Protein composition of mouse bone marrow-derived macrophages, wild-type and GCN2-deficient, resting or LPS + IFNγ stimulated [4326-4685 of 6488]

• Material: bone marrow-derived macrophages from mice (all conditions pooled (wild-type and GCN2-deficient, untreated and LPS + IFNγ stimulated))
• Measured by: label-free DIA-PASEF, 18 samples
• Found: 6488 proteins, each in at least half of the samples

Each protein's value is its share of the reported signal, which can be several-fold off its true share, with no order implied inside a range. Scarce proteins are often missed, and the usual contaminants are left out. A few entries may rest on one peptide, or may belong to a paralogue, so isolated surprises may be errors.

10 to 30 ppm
Gene,Description
0610012G03Rik,RIKEN cDNA 0610012G03 gene
5730455P16Rik,Protein Njmu-R1
A430005L14Rik,UPF0688 protein C1orf174 homolog
Aars2,"Alanine--tRNA ligase, mitochondrial"
Abcb11,Bile salt export pump
Abi3,ABI gene family member 3
Afg1l,AFG1-like ATPase
Aftph,Aftiphilin
Agfg2,Arf-GAP domain and FG repeat-containing protein 2
Ahctf1,Protein ELYS
Ahsa2,Activator of 90 kDa heat shock protein ATPase homolog 2
Ak1,Adenylate kinase isoenzyme 1
Akt3,RAC-gamma serine/threonine-protein kinase
Ankrd17,Ankyrin repeat domain-containing protein 17
Antkmt,Adenine nucleotide translocase lysine N-methyltransferase
Anxa10,Annexin A10
Ap4m1,AP-4 complex subunit mu-1
Ap5b1,AP-5 complex subunit beta-1
Ap5s1,AP-5 complex subunit sigma-1
Arap3,"Arf-GAP with Rho-GAP domain, ANK repeat and PH domain-containing protein 3"
Arhgap5,Rho GTPase-activating protein 5
Arhgef11,Rho guanine nucleotide exchange factor (GEF) 11
Arih2,E3 ubiquitin-protein ligase ARIH2
Arl15,ADP-ribosylation factor-like protein 15
Arsk,Arylsulfatase K
Asb6,Ankyrin repeat and SOCS box protein 6
Asrgl1,Isoaspartyl peptidase/L-asparaginase
Atg4c,Cysteine protease ATG4C
Atp6v1c2,V-type proton ATPase subunit C 2
Atxn7l3b,Ataxin-7-like protein 3B
Avl9,Late secretory pathway protein AVL9 homolog
Bach1,Transcription regulator protein BACH1
Baz1a,Bromodomain adjacent to zinc finger domain protein 1A
Bbx,HMG box transcription factor BBX
Bcl2l11,Bcl-2-like protein 11
Bloc1s5,Biogenesis of lysosome-related organelles complex 1 subunit 5
Borcs5,BLOC-1-related complex subunit 5
Borcs6,BLOC-1-related complex subunit 6
Bpnt2,"Golgi-resident adenosine 3',5'-bisphosphate 3'-phosphatase"
Brd1,Bromodomain-containing protein 1
Bysl,Bystin
Cant1,Soluble calcium-activated nucleotidase 1
Cbll1,E3 ubiquitin-protein ligase Hakai
Ccdc12,Coiled-coil domain-containing protein 12
Ccdc167,Coiled-coil domain-containing protein 167
Ccdc50,Coiled-coil domain-containing protein 50
Cd1d1,Antigen-presenting glycoprotein CD1d1
Cd200r4,Cell surface glycoprotein CD200 receptor 4
Cd2bp2,CD2 antigen cytoplasmic tail-binding protein 2
Cd82,CD82 antigen
Cdc123,Translation initiation factor eIF2 assembly protein
Cdc16,Cell division cycle protein 16 homolog
Cdc26,Anaphase-promoting complex subunit CDC26
Cdc34,Ubiquitin-conjugating enzyme E2 R1
Cds2,Phosphatidate cytidylyltransferase 2
Cfl2,Cofilin-2
Cgas,Cyclic GMP-AMP synthase
Chd1,Chromodomain-helicase-DNA-binding protein 1
Chid1,Chitinase domain-containing protein 1
Chst12,Carbohydrate sulfotransferase 12
Ciao2b,Cytosolic iron-sulfur assembly component 2B
Cit,Citron Rho-interacting kinase
Cln6,"Ceroid-lipofuscinosis, neuronal 6"
Cnbp,CCHC-type zinc finger nucleic acid binding protein
COA4,"Cytochrome c oxidase assembly factor 4 homolog, mitochondrial"
Cog8,Conserved oligomeric Golgi complex subunit 8
Col4a2,Collagen alpha-2(IV) chain
Coq9,"Ubiquinone biosynthesis protein COQ9, mitochondrial"
Cpsf4,Cleavage and polyadenylation specificity factor subunit 4
Cptp,Ceramide-1-phosphate transfer protein
Cst7,Cystatin-F
Ctdnep1,CTD nuclear envelope phosphatase 1
Ctso,Cathepsin O
Daam1,Disheveled-associated activator of morphogenesis 1
Dcaf13,DDB1- and CUL4-associated factor 13
Ddx31,ATP-dependent DNA helicase DDX31
Def6,Differentially expressed in FDCP 6
Dennd6a,Protein DENND6A
Derpc,Decreased expression in renal and prostate cancer protein
Dffa,DNA fragmentation factor subunit alpha
Dicer1,Endoribonuclease Dicer
Dnph1,5-hydroxymethyl-dUMP N-hydrolase
Dohh,Deoxyhypusine hydroxylase
Dpf2,Zinc finger protein ubi-d4
Dtnbp1,Dysbindin
Dtymk,Thymidylate kinase
Ear1,Eosinophil cationic protein 1
Ear2,Eosinophil cationic protein 2
Eed,Polycomb protein EED
Eef1akmt4-Ece2,EEF1AKMT4-ECE2 readthrough transcript protein
Eepd1,Endonuclease/exonuclease/phosphatase family domain-containing protein 1
Eif4e2,Eukaryotic translation initiation factor 4E type 2
Elac2,Zinc phosphodiesterase ELAC protein 2
Elovl1,Very long chain fatty acid elongase 1
Enpp1,Ectonucleotide pyrophosphatase/phosphodiesterase family member 1
ENSEMBL:ENSBTAP00000018574,
ENSEMBL:ENSBTAP00000034412,
Erc1,ELKS/Rab6-interacting/CAST family member 1
Eri1,3'-5' exoribonuclease 1
Fam234a,Protein FAM234A
Fars2,"Phenylalanine--tRNA ligase, mitochondrial"
Fgd2,"FYVE, RhoGEF and PH domain-containing protein 2"
Fkbp9,Peptidyl-prolyl cis-trans isomerase FKBP9
Flvcr1,Choline/ethanolamine transporter FLVCR1
Fmnl2,Formin-like protein 2
Fnbp4,Formin-binding protein 4
Frmd4a,FERM domain-containing protein 4A
Frmd4b,FERM domain-containing protein 4B
Fuca2,Plasma alpha-L-fucosidase
Gab2,GRB2-associated-binding protein 2
Galnt12,Polypeptide N-acetylgalactosaminyltransferase 12
Gca,Grancalcin
Gcc1,GRIP and coiled-coil domain-containing protein 1
Gdpgp1,GDP-D-glucose phosphorylase 1
Ggta1,"N-acetyllactosaminide alpha-1,3-galactosyltransferase"
Glipr1,Glioma pathogenesis-related protein 1
Glt8d1,Glycosyltransferase 8 domain-containing protein 1
Gm5431,Predicted gene 5431
Gna12,Guanine nucleotide-binding protein subunit alpha-12
Gnpda2,Glucosamine-6-phosphate deaminase 2
Golga5,Golgin subfamily A member 5
Gorasp1,Golgi reassembly-stacking protein 1
Grcc10,Protein C10
Gstt2,Glutathione S-transferase theta-2
Gtf3c4,General transcription factor 3C polypeptide 4
Hdac3,Histone deacetylase 3
Hddc2,5'-deoxynucleotidase HDDC2
Hgh1,Protein HGH1 homolog
Hide1,Protein HIDE1
Hltf,Helicase-like transcription factor
Hpgd,15-hydroxyprostaglandin dehydrogenase [NAD(+)]
Hps6,BLOC-2 complex member HPS6
Idnk,Probable gluconokinase
Ifnar2,Interferon alpha/beta receptor 2
Ifng,Interferon gamma
Il27,Interleukin-27 subunit alpha
Il3ra,Interleukin-3 receptor subunit alpha
Ilrun,Protein ILRUN
Inpp4a,"Phosphatidylinositol-3,4-bisphosphate 4-phosphatase"
Ints2,Integrator complex subunit 2
Ints3,Integrator complex subunit 3
Ints9,Integrator complex subunit 9
Ipo13,Importin-13
Ipo8,Importin-8
Irf2bp2,Interferon regulatory factor 2-binding protein 2
Irf2bpl,Probable E3 ubiquitin-protein ligase IRF2BPL
Itgb5,Integrin beta-5
Itgb7,Integrin beta-7
Itpkb,Kinase
Itpr1,"Inositol 1,4,5-trisphosphate-gated calcium channel ITPR1"
Itpr3,"Inositol 1,4,5-trisphosphate-gated calcium channel ITPR3"
Kcnn4,Intermediate conductance calcium-activated potassium channel protein 4
Kdm1a,Lysine-specific histone demethylase 1A
Kdm3b,Lysine-specific demethylase 3B
Kdm4b,Lysine-specific demethylase 4B
Kri1,Protein KRI1 homolog
Lage3,EKC/KEOPS complex subunit Lage3
Limd2,LIM domain-containing protein 2
Lonp2,"Lon protease homolog 2, peroxisomal"
Lpl,Lipoprotein lipase
Lsg1,Large subunit GTPase 1 homolog
Luzp1,Leucine zipper protein 1
Maf,Transcription factor Maf
Man1b1,"Endoplasmic reticulum mannosyl-oligosaccharide 1,2-alpha-mannosidase"
Mbp,Myelin basic protein
Mcat,"Malonyl-CoA-acyl carrier protein transacylase, mitochondrial"
Med17,Mediator of RNA polymerase II transcription subunit 17
Mepce,7SK snRNA methylphosphate capping enzyme
Mettl26,Methyltransferase-like 26
Mfap1a/Mfap1b,Microfibrillar-associated protein 1A
Mfsd1,Lysosomal dipeptide transporter MFSD1
Micall2,MICAL-like protein 2
Mif4gd,MIF4G domain-containing protein
Mmab,Corrinoid adenosyltransferase MMAB
Mocs1,Molybdenum cofactor biosynthesis protein 1
Mre11,Double-strand break repair protein MRE11
Mrpl16,Large ribosomal subunit protein uL16m
Mrpl48,"39S ribosomal protein L48, mitochondrial"
Mrpl53,Large ribosomal subunit protein mL53
Mrpl55,Large ribosomal subunit protein mL55
Mrps18b,Small ribosomal subunit protein mS40
Mrps25,Small ribosomal subunit protein mS25
Mrps7,Small ribosomal subunit protein uS7m
Msrb2,"Methionine-R-sulfoxide reductase B2, mitochondrial"
Msto1,Protein misato homolog 1
Mx1,Protein Mx1
Myo1b,Unconventional myosin-Ib
Naip2,Baculoviral IAP repeat-containing protein 1b
Nckipsd,NCK-interacting protein with SH3 domain
Ncor2,Nuclear receptor corepressor 2
Nde1,Nuclear distribution protein nudE homolog 1
Ndufaf7,"Protein arginine methyltransferase NDUFAF7, mitochondrial"
Nelfa,Negative elongation factor A
Nelfe,Negative elongation factor E
Nhsl3,NHS-like protein 3
Nifk,MKI67 FHA domain-interacting nucleolar phosphoprotein
Ninj1,Ninjurin-1
Nmd3,60S ribosomal export protein NMD3
Nol11,Nucleolar protein 11
Nr2c2ap,Nuclear receptor 2C2-associated protein
Nrbf2,Nuclear receptor-binding factor 2
Nt5dc1,5'-nucleotidase domain-containing protein 1
Ntpcr,Cancer-related nucleoside-triphosphatase homolog
Nudcd3,NudC domain-containing protein 3
Nudt14,Uridine diphosphate glucose pyrophosphatase NUDT14
Nup35,Nucleoporin NUP35
Ormdl1,ORM1-like protein 1
Oxa1l,Mitochondrial inner membrane protein OXA1L
Patl1,Protein PAT1 homolog 1
Pdcl,Phosducin-like protein
Pde8a,"High affinity cAMP-specific and IBMX-insensitive 3',5'-cyclic phosphodiesterase 8A"
Pdlim2,PDZ and LIM domain protein 2
Pdlim7,PDZ and LIM domain protein 7
Pdzd8,PDZ domain-containing protein 8
Peli1,E3 ubiquitin-protein ligase pellino homolog 1
Pex19,Peroxisomal biogenesis factor 19
Pgghg,Protein-glucosylgalactosylhydroxylysine glucosidase
Phkg2,"Phosphorylase b kinase gamma catalytic chain, liver/testis isoform"
Pi4kb,Phosphatidylinositol 4-kinase beta
Pip4k2b,Phosphatidylinositol 5-phosphate 4-kinase type-2 beta
Plxdc1,Plexin domain-containing protein 1
Poglut3,Protein O-glucosyltransferase 3
Pou2f2,"POU domain, class 2, transcription factor 2"
Ppfibp2,Liprin-beta-2
Ppil2,RING-type E3 ubiquitin-protein ligase PPIL2
Ppp1r8,Nuclear inhibitor of protein phosphatase 1
Prim1,DNA primase small subunit
Prkar2b,cAMP-dependent protein kinase type II-beta regulatory subunit
Prmt3,Protein arginine N-methyltransferase 3
Prpf18,Pre-mRNA-splicing factor 18
Prpf39,Pre-mRNA-processing factor 39
Prps1l1,Ribose-phosphate diphosphokinase
Psmg4,Proteasome assembly chaperone 4
Ptcd2,"Pentatricopeptide repeat-containing protein 2, mitochondrial"
Pum1,Pumilio homolog 1
Pwp2,Periodic tryptophan protein 2 homolog
Q1RMK2,
Qrich1,Transcriptional regulator QRICH1
Rac3,Ras-related C3 botulinum toxin substrate 3
Rad1,Cell cycle checkpoint protein RAD1
Ralgapa2,Ral GTPase-activating protein subunit alpha-2
Rapgef1,Rap guanine nucleotide exchange factor (GEF) 1
Rars2,"Probable arginine--tRNA ligase, mitochondrial"
Rbck1,RanBP-type and C3HC4-type zinc finger-containing protein 1
Rbm34,RNA-binding protein 34
Rdh10,Retinol dehydrogenase 10
Reep4,Receptor expression-enhancing protein 4
Reps1,RalBP1-associated Eps domain-containing protein 1
Reps2,RalBP1-associated Eps domain-containing protein 2
Rfx1,MHC class II regulatory factor RFX1
Rictor,Rapamycin-insensitive companion of mTOR
Rnaseh2b,Ribonuclease H2 subunit B
Rnf20,E3 ubiquitin-protein ligase BRE1A
Rnf214,RING finger protein 214
Rnf40,E3 ubiquitin-protein ligase BRE1B
Rpap3,RNA polymerase II-associated protein 3
Rps6ka5,Ribosomal protein S6 kinase alpha-5
Rps6kb2,Ribosomal protein S6 kinase beta-2
Rrad,GTP-binding protein RAD
Rrm1,Ribonucleoside-diphosphate reductase large subunit
Rsf1,Remodeling and spacing factor 1
Rtf2,Replication termination factor 2
Rtp4,Receptor-transporting protein 4
S100a9,Protein S100-A9
Sacs,Sacsin
Sap30bp,SAP30-binding protein
Scamp5,Secretory carrier-associated membrane protein 5
Seh1l,Nucleoporin SEH1
Selenot,Thioredoxin reductase-like selenoprotein T
Senp7,Sentrin-specific protease 7
Serinc3,Serine incorporator 3
Sft2d3,Vesicle transport protein SFT2C
Sgk3,Serine/threonine-protein kinase Sgk3
Sharpin,Sharpin
Shfl,Shiftless antiviral inhibitor of ribosomal frameshifting protein homolog
Sik3,Serine/threonine-protein kinase SIK3
Slc25a17,Peroxisomal membrane protein PMP34
Slc25a51,Mitochondrial nicotinamide adenine dinucleotide transporter SLC25A51
Slc30a5,Proton-coupled zinc antiporter SLC30A5
Slc35b4,Nucleotide sugar transporter SLC35B4
Slc35c1,GDP-fucose transporter 1
Slc39a6,Zinc transporter ZIP6
Slc39a7,Zinc transporter SLC39A7
Slc49a4,Solute carrier family 49 member 4
Smad4,Mothers against decapentaplegic homolog 4
Smg9,Nonsense-mediated mRNA decay factor SMG9
Smpd1,Sphingomyelin phosphodiesterase
Smpd2,Sphingomyelin phosphodiesterase 2
Snx10,Sorting nexin-10
Snx16,Sorting nexin-16
Spg11,Spatacsin
Spin1,Spindlin-1
Sqle,Squalene monooxygenase
Src,Proto-oncogene tyrosine-protein kinase Src
Srd5a3,Polyprenal reductase
Srpk1,SRSF protein kinase 1
Srpk2,SRSF protein kinase 2
Stambp,STAM-binding protein
Stambpl1,AMSH-like protease
Stat5b,Signal transducer and activator of transcription 5B
Stau1,Double-stranded RNA-binding protein Staufen homolog 1
Stk26,Serine/threonine-protein kinase 26
Stx17,Syntaxin-17
Svil,Supervillin
Syf2,Pre-mRNA-splicing factor SYF2
Tagln,Transgelin
Tarm1,"T-cell-interacting, activating receptor on myeloid cells protein 1"
Tbc1d2,TBC1 domain family member 2A
Tbc1d2b,TBC1 domain family member 2B
Tbl2,Transducin beta-like protein 2
Ten1,CST complex subunit TEN1
Tfeb,Transcription factor EB
Tmcc3,Transmembrane and coiled-coil domain protein 3
Tmem168,Transmembrane protein 168
Tmem63a,Mechanosensitive cation channel TMEM63A
Tmem87a,Transmembrane protein 87A
Tmem9b,Transmembrane protein 9B
Tmppe,Transmembrane protein with metallophosphoesterase domain
Tmtc3,Protein O-mannosyl-transferase TMTC3
Tnip3,TNFAIP3-interacting protein 3
Tns1,Tensin-1
Toe1,Target of EGR1 protein 1
Tomm40l,Mitochondrial import receptor subunit TOM40B
Tp53bp1,TP53-binding protein 1
Tpst2,Protein-tyrosine sulfotransferase 2
Trappc10,Trafficking protein particle complex subunit 10
Trmt61a,tRNA (adenine(58)-N(1))-methyltransferase catalytic subunit TRMT61A
Trp53rka,Non-specific serine/threonine protein kinase
Tssc4,U5 small nuclear ribonucleoprotein TSSC4
Tstd3,Thiosulfate sulfurtransferase/rhodanese-like domain-containing protein 3
Ttc39b,Tetratricopeptide repeat protein 39B
Ttc7a,Tetratricopeptide repeat protein 7A
Ttc7b,Tetratricopeptide repeat protein 7B
Ttyh3,Protein tweety homolog 3
Tubb2b,Tubulin beta-2B chain
Tubgcp4,Gamma-tubulin complex component 4
Ubac2,Ubiquitin-associated domain-containing protein 2
Ubash3b,Ubiquitin-associated and SH3 domain-containing protein B
Ubqln4,Ubiquilin-4
Ubr7,Putative E3 ubiquitin-protein ligase UBR7
Ubtd2/Ubtd1,Ubiquitin domain-containing protein 2
Ubxn4,UBX domain-containing protein 4
Use1,Vesicle transport protein USE1
Vhl,von Hippel-Lindau disease tumor suppressor
Wdr12,Ribosome biogenesis protein WDR12
Wdr13,WD repeat-containing protein 13
Wdr41,WD repeat-containing protein 41
Whr1,Winged helix repair factor 1
Wls,Protein wntless homolog
Yars2,"Tyrosine--tRNA ligase, mitochondrial"
Yipf6,Protein YIPF6
Ylpm1,YLP motif-containing protein 1
Zbtb2,Zinc finger and BTB domain-containing 2
Zc3h12d,Probable ribonuclease ZC3H12D
Zc3h13,Zinc finger CCCH domain-containing protein 13
Zc3h18,Zinc finger CCCH domain-containing protein 18
Zcchc2,Zinc finger CCHC domain-containing protein 2
Zfand2b,AN1-type zinc finger protein 2B
Zfand6,AN1-type zinc finger protein 6
Zfyve1,Zinc finger FYVE domain-containing protein 1